**ZNF740 Zinc finger protein 740, Homo sapiens [Q8NDX6]**

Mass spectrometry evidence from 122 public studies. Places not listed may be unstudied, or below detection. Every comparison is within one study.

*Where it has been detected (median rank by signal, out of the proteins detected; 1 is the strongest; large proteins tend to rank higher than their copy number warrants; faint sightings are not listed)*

- skin tumor | rank 2700 of 6500 (1 study)
- prostate tumor orthograft (Homo sapiens with Mus musculus) | rank 2000 of 3100 (1 study)
- NCI-H660 cells | rank 3600 of 9500 (1 study)
- SEM cells | rank 3500 of 8100 (1 study)
- LM2 cells | rank 3500 of 7100 (1 study)
- neural progenitor cells | rank 3700 of 7500 (2 studies, 3300 to 4100)
- peripheral blood leukemia cells | rank 3300 of 5800 (1 study)
- Merkel cell carcinoma xenograft tumor (Homo sapiens with Mus musculus) | rank 4500 of 11000 (1 study)
- D283 Med cells | rank 4300 of 9600 (1 study)
- K029A cells | rank 3500 of 6300 (1 study)
- DKFZ-BT40 cells | rank 3500 of 5600 (1 study)
- CD34+ hematopoietic stem/progenitor cells | rank 3900 of 7000 (1 study)
- T2 cells | rank 3200 of 4700 (1 study)
- T-ALL cells | rank 3300 of 4800 (2 studies, 1400 to 5200)
- THP-1 cells | rank 3700 of 5600 (2 studies, 3100 to 4400)
- naive T cells | rank 3600 of 5400 (1 study)
- MOLT-4 cells | rank 3900 of 6100 (1 study)
- HCT116 cells | rank 5200 of 11000 (1 study)
- DKFZ-BT66 cells | rank 3800 of 5700 (1 study)
- HUVEC | rank 4700 of 8500 (1 study)
- Jurkat cells | rank 4300 of 7000 (2 studies, 3800 to 4800)
- T-REx-293 cells | rank 4900 of 8900 (1 study)
- iPSC-derived neuronal cells | rank 4500 of 7600 (1 study)
- HEK293 cells | rank 4600 of 7500 (13 studies, middle half 4200 to 5100)
- OVCAR-3 cells | rank 4500 of 7300 (1 study)
- mobilized peripheral blood CD34+ cells | rank 4900 of 8300 (1 study)
- NALM-6 cells | rank 4900 of 8100 (1 study)
- CD4+ T cells | rank 4700 of 7700 (2 studies, 4200 to 5300)
- glioblastoma cells | rank 4600 of 7200 (1 study)
- K562 cells | rank 4900 of 8100 (5 studies, 1000 to 5600)
- Huh7 cells (Homo sapiens with MERS coronavirus) | rank 4600 of 6900 (1 study)
- KM12SM cells | rank 4500 of 6700 (1 study)
- Huh7 cells | rank 5000 of 8200 (3 studies, 4300 to 6800)
- DAOY cells | rank 4700 of 7000 (1 study)
- SW620 cells | rank 4600 of 6800 (1 study)
- SW480 cells | rank 5200 of 8500 (3 studies, 4200 to 6100)
- KM12C cells | rank 4700 of 6800 (1 study)
- MCF-7 cells | rank 5100 of 7800 (3 studies, 3600 to 5400)
- leukemic stem/progenitor cells | rank 5100 of 7800 (1 study)
- prostate cancer cells | rank 5700 of 9600 (1 study)
- HEK293T cells | rank 5300 of 8100 (4 studies, 2600 to 6800)
- SNU-C5 cells (Homo sapiens with Escherichia coli) | rank 5600 of 9100 (1 study)
- SNU-C5 cells | rank 5300 of 8000 (1 study)
- OV231 cells | rank 5000 of 7200 (1 study)
- cancer cell lines | rank 5000 of 7300 (1 study)
- SK-MEL-147 cells | rank 5300 of 8000 (1 study)
- iPSC-derived neural cells | rank 5400 of 8300 (1 study)
- A375 cells | rank 5300 of 7900 (2 studies, 4300 to 6200)
- embryoid bodies | rank 5800 of 9500 (1 study)
- mesenchymal stem cells | rank 5200 of 7500 (1 study)
- SH-SY5Y cells | rank 5800 of 9400 (5 studies, 2900 to 6700)
- OCI-Ly1 cells | rank 5300 of 7900 (1 study)
- induced pluripotent stem cells | rank 6000 of 9600 (2 studies, 5900 to 6100)
- cardiac endothelial cells | rank 5600 of 8400 (1 study)
- HepG2 cells | rank 5600 of 8200 (3 studies, 4200 to 5700)
- iPSC-derived cardiomyocytes | rank 6600 of 11000 (1 study)
- A549 cells (Homo sapiens with Influenza A virus) | rank 5800 of 8600 (1 study)
- KCNR cells | rank 6000 of 8700 (1 study)
- HT-29 cells | rank 6400 of 9400 (2 studies, 6000 to 6800)
- LS180 cells | rank 7000 of 11000 (1 study)
- MDA-MB-468 cells | rank 7500 of 11000 (1 study)

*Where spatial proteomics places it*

- nucleus | NCI-H2009 cells, NCI-H727 cells, HEK293 cells, iNeurons
- nucleus, including speckles | U251 cells

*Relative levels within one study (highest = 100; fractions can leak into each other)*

- MCF7 cells 100, HCC1569 cells 96, LCC2 cells 92, SK-BR-3 cells 81, down to HCC1954 cells 55
- COG-LL-394h cells 100, MHH-CALL-4 cells 94, TMD5 cells 90, 380 cells 87, down to PEER cells 43
- fractions of neural stem cells: nucleus 100, whole 22, cytosol 9

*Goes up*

- human A375 melanoma cells; gemcitabine (20 nM, 24 h) vs untreated: 1.6-fold (n=3)
- embryoid bodies differentiated from human H9 embryonic stem cells vs human H9 embryonic stem cells; embryoid body differentiation vs undifferentiated stem cells: 1.5-fold (n=3)
- human HEK293 cells grown on galactose medium; HA-tagged Orf9b expression vs mock, in TOM70 knockdown cells: 2.3-fold (n=4)
- human HEK293T cells; chronic heat stress 39 °C for 1 day vs 37 °C, wild type: 2.1-fold (n=3)
- human HEK293T cells; chronic heat stress 39 °C for 1 day vs 37 °C, Hsp90α knockout: 1.6-fold (n=3)
- human HEK293T cells; cysteine-free medium vs complete medium (24 h): 2-fold (n=4)
- human HEK293T cells; MLN4924 vs DMSO in complete medium: 1.6-fold (n=4)
- human HMC3 microglial cells; Torin2 (24 h) vs DMSO: 1.8-fold (n=3)
- human Huh7 hepatoma cells; MERS-CoV infection (24 h) vs mock: 1.3-fold (n=3)
- H9 human embryonic stem cells differentiating into induced neurons by NGN2 induction; day 2 vs day 0 of neuronal differentiation: 1.3-fold (n=2)
- H9 human embryonic stem cells differentiating into induced neurons by NGN2 induction; day 4 vs day 0 of neuronal differentiation: 1.5-fold (n=2)
- H9 human embryonic stem cells differentiating into induced neurons by NGN2 induction; day 6 vs day 0 of neuronal differentiation: 1.6-fold (n=2)
- H9 human embryonic stem cells differentiating into induced neurons by NGN2 induction; day 8 vs day 0 of neuronal differentiation: 1.6-fold (n=2); this study has 2 more such comparisons
- human iPSC-derived cells carrying doxycycline-inducible NGN2, cultured feeder-free; day 7 of neuronal induction vs undifferentiated iPSCs: quantified only in Day 7 neurons (n=3)
- human iPSC-derived cells carrying doxycycline-inducible NGN2, cultured feeder-free; day 14 of neuronal induction vs undifferentiated iPSCs: quantified only in Day 14 neurons (n=3)
- human KOLF2.1J iPSCs differentiated into neurons in culture; day 3 of neuronal differentiation vs undifferentiated iPSCs: 2.7-fold (n=5)
- human KOLF2.1J iPSCs differentiated into neurons in culture; day 7 of neuronal differentiation vs undifferentiated iPSCs: 2.2-fold (n=5)
- human Ff-I01 iPSCs differentiated into hepatocyte-like cells in 2D culture; day 7 of differentiation vs day 0 iPSCs: 1.6-fold (n=3)
- human Ff-I01 iPSCs differentiated into hepatocyte-like cells in 2D culture; day 11 of differentiation vs day 0 iPSCs: 2-fold (n=3)
- early-stage non-small cell lung cancer tumours; large cell neuroendocrine carcinoma vs adenocarcinoma: 1.6-fold (n=10)
- human MCF7 breast cancer cells; long-term estrogen-deprived (LTED) vs parental, both serum-starved and unstimulated: 2.2-fold (n=3)
- human MCF7 breast cancer cells; long-term estrogen-deprived (LTED) cells in their own estrogen-free medium vs parental cells in normal medium: 2.4-fold (n=3)
- human MCF7 breast cancer cells; tamoxifen-resistant (TAMR) cells with 4-hydroxytamoxifen vs parental cells in normal medium: 1.6-fold (n=3)
- human MCF7 breast cancer cells; long-term estrogen deprivation vs parental regular medium: 3.2-fold (n=3)
- human SW620 colorectal adenocarcinoma cells vs human SW480 colorectal adenocarcinoma cells; SW620 vs SW480 cells: 1.4-fold (n=3)
- human naive pluripotent stem cells differentiated in 2D culture toward trophectoderm; 2% DMSO vs N2B27 medium without DMSO: 1.5-fold

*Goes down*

- human A549 lung adenocarcinoma cells; bleomycin (60 ug/mL, 72 h) vs DMSO control: 1.9-fold (n=5)
- primary B cells isolated from human peripheral blood and cultured; EBV infection (2 days) vs uninfected: 1.6-fold (n=3)
- primary B cells isolated from human peripheral blood and cultured; EBV infection (4 days) vs uninfected: 2.5-fold (n=3)
- primary B cells isolated from human peripheral blood and cultured; EBV infection (7 days) vs uninfected: 2.6-fold (n=3)
- primary B cells isolated from human peripheral blood and cultured; EBV infection (14 days) vs uninfected: 2.7-fold (n=3)
- primary B cells isolated from human peripheral blood and cultured; EBV infection (28 days) vs uninfected: 2.7-fold (n=3)
- human EW-7 Ewing sarcoma cells with doxycycline-inducible EWSR1-FLI1 shRNA; doxycycline-induced EWSR1-FLI1 knockdown vs untreated: 2-fold (n=3)
- human HEK293 cells; COX6B1 knockout vs wild type: 1.8-fold (n=3)
- human HEK293 cells; ATP5F1B knockout vs wild type: 1.8-fold (n=3)
- human HepG2 cells; PRMT6 knockout vs none, both in JMJD5 knockout cells: 1.5-fold (n=3)
- human HT-1080 fibrosarcoma cells; elesclomol with CuCl2 vs vehicle (DMSO): 1.4-fold (n=3)
- human MDA-MB-231 breast cancer cells; palbociclib (7 days) vs DMSO, in serum-containing medium: 1.6-fold (n=2)
- human MDA-MB-231 breast cancer cells; palbociclib (7 days) vs DMSO, serum-free medium for the last 24 h: 2-fold (n=3)
- human OV231 ovarian cancer cells; wheldone (1 µM, 24 h) vs DMSO: 1.5-fold (n=3)
- human PANC-1 pancreatic cancer cells; PRLX-93936 (500 nM, 10 h) vs DMSO: 1.9-fold (n=3)
- human PANC-1 pancreatic cancer cells; RMC-7977 (168 h) vs DMSO: 1.7-fold (n=3)
- human RD embryonal rhabdomyosarcoma cells; STAU1 knockdown vs control: 2-fold (n=3)
- human SKBR3 cells; 10-fold excess cysteine vs complete medium (24 h): 1.7-fold (n=3)
- tissue-engineered human veins; reconditioning with whole blood vs decellularized: 1.6-fold (n=15)

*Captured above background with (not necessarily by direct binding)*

- GFP-Trap pull-downs from human HEK293 cells overexpressing EGFP-tagged constructs; EGFP-MAST1 truncation mast27 pull-down vs EGFP alone: quantified only in MAST1 trunc 27 (n=3)
- GFP-Trap pull-downs from human HEK293 cells overexpressing EGFP-tagged constructs; EGFP-MAST1 truncation mast116 pull-down vs EGFP alone: quantified only in MAST1 trunc 116 (n=3)
- GFP-Trap pull-downs from human HEK293 cells overexpressing EGFP-tagged constructs; EGFP-MAST1 truncation mast168 pull-down vs EGFP alone: quantified only in MAST1 trunc 168 (n=3)
- anti-GFP pull-downs from human HEK293T cells transiently expressing GFP-fusion proteins; GFP-TRIB2 pull-down vs GFP alone: 5.8-fold (n=3)
- anti-FLAG pull-downs from nuclear extract of human induced pluripotent stem cells; MBD3-3xFLAG pull-down vs untagged control pull-down: quantified only in MBD3-FLAG (n=3)
- StcE E447D mucin pull-downs from human K562 leukemia cell lysate vs human K562 leukemia cell lysate; StcE E447D pull-down vs unenriched lysate: 14-fold (n=3)

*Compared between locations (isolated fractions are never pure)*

- Homo sapiens; blood outgrowth endothelial cells vs umbilical vein endothelial cells, both untreated: 5.2-fold lower (n=3)
- Homo sapiens CD4+ T cells; nucleus vs cytosol, resting cells: 6.6-fold higher (n=3)
- Homo sapiens HEK293F cells; nuclear fraction vs cytoplasmic fraction: quantified only in nucleus input (n=4)
- human neural stem cells; nucleus vs whole cell input: 4.2-fold higher (n=4)
- human neural stem cells; nucleus vs cytosol: 11-fold higher (n=4)

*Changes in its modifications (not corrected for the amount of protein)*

- K25 acetylation (Q8NDX6): human HAP1 cells; MS-275 (3 µM, 24 h) vs untreated: 1.3-fold lower (n=3)
- K78 acetylation (Q8NDX6): human HAP1 cells; MS-275 (3 µM, 24 h) vs untreated: 1.6-fold higher (n=3)
- K78 acetylation (Q8NDX6): human HAP1 cells; catalytically inactive HDAC2 transgene vs wild type: 1.6-fold higher (n=3)
- K78 acetylation (Q8NDX6): human HAP1 cells; HDAC2 knockout with catalytically inactive HDAC2 vs wild type: 2.2-fold higher (n=3)
- S44 phosphorylation (Q8NDX6): human NCI-H358 lung cancer cells; MRTX1257 (24 h) vs DMSO: 1.6-fold higher (n=4)
- S44 phosphorylation (Q8NDX6): human NCI-H358 lung cancer cells; MRTX1257 (72 h) vs DMSO: 1.5-fold higher (n=4)
- S44 phosphorylation (Q8NDX6): human OE19 oesophageal adenocarcinoma cells; lapatinib (24 h) vs DMSO: 1.7-fold higher (n=3)
- S44 phosphorylation (Q8NDX6): human retinal pigment epithelial cells; USP7 inhibitor (2 h) vs untreated: 1.3-fold lower (n=3)
- S44 phosphorylation (Q8NDX6): human retinal pigment epithelial cells; USP7 inhibitor (4 h) vs untreated: 1.4-fold lower (n=2)
- S44 phosphorylation (Q8NDX6): human pluripotent stem cells differentiating into cerebral organoids; 4 days vs 0 min of differentiation: 1.9-fold higher (n=4)
- S44 phosphorylation (Q8NDX6): human pluripotent stem cells differentiating into cerebral organoids; 8 days vs 0 min of differentiation: 1.8-fold higher (n=4)
- S72 phosphorylation (Q8NDX6): human pluripotent stem cells differentiating into cerebral organoids; 4 days vs 0 min of differentiation: 2-fold higher (n=4)
- S72 phosphorylation (Q8NDX6): human pluripotent stem cells differentiating into cerebral organoids; 8 days vs 0 min of differentiation: 1.9-fold higher (n=4)
- T124 phosphorylation (Q8NDX6): human BL-2 Burkitt lymphoma cells; 30 min anti-IgM stimulation vs unstimulated, both with DMSO solvent: 4.2-fold lower (n=2)
- T124 phosphorylation (Q8NDX6): human HCT116 cells; Salmonella infection (30 min) vs uninfected: 2.5-fold lower (n=3)
- T124 phosphorylation (Q8NDX6): human HCT116 cells; Salmonella infection (2 h) vs uninfected: 5.7-fold lower (n=3)
- T124 phosphorylation (Q8NDX6): human SW-480 colorectal adenocarcinoma cells; LB-100 (4 µM, 12 h) vs untreated: 3.4-fold higher (n=4)